# Solute carrier family 25, member 35 (Slc25a35) in Rattus norvegicus

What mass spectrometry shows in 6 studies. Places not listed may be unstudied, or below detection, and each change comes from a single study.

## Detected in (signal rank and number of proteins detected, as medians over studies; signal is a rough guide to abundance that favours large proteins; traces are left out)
• kidney tubules  rank 1500 of 5900 (1 study)
• glomerulus  rank 1900 of 6200 (1 study)
• heart  rank 2300 of 6700 (1 study)
• left ventricle  rank 3700 of 5400 (1 study)
• frontal cortex  rank 4600 of 6700 (1 study)
• INS-1E cells  rank 6800 of 10000 (1 study)

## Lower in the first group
• membrane-enriched fraction of rat L6 myoblast cell line differentiated into myotubes; 7-day myotubes vs undifferentiated myoblasts: 1.5-fold (n=3)

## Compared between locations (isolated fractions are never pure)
• Rattus norvegicus INS-1E cells; membrane fraction vs total lysate: 2.1-fold higher (n=3)